Title: Glycine max LOC100794816 (Fe2OG dioxygenase domain-containing protein)

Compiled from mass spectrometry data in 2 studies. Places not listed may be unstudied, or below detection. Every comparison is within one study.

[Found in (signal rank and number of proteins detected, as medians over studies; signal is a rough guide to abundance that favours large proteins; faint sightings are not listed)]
radicle [#2000 of 3100 (1 study)]

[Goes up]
50 mM CaCl2 vs water, in radicles of germinating soybean seeds: 2.4-fold (n=3)
flooding (2 days) vs non-flooded, in wild type, in roots including hypocotyl of 4-day-old soybean seedlings, cultivar Enrei: 32-fold (n=3)
flooding (2 days) vs non-flooded, in mutant line, in roots including hypocotyl of 4-day-old soybean seedlings, flooding-tolerant mutant line: 50-fold (n=3)